Sus scrofa RAB24, RAB24, member RAS onco family

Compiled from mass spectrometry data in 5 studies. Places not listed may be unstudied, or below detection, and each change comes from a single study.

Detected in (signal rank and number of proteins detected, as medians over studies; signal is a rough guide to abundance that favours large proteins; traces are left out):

- oocytes  #1200 of 1700 (1 study)
- endometrium  #2500 of 5100 (1 study)
- lung  #2900 of 4600 (1 study)
- pancreatic ductal organoids  #4500 of 8300 (1 study)
- lung  #4000 of 6100 (1 study)